**Macaca fascicularis Glutamate metabotropic receptor 5 (GRM5)**

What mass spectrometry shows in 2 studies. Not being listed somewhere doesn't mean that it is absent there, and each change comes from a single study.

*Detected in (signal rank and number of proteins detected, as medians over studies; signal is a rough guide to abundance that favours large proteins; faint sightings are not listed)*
- cerebral cortex: no. 2200 of 5300 (1 study)
- spinal cord: no. 2700 of 5200 (1 study)

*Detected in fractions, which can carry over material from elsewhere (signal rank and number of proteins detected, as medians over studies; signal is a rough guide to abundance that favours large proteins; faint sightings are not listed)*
- cerebral cortex, synaptosomes: no. 1800 of 7900 (1 study)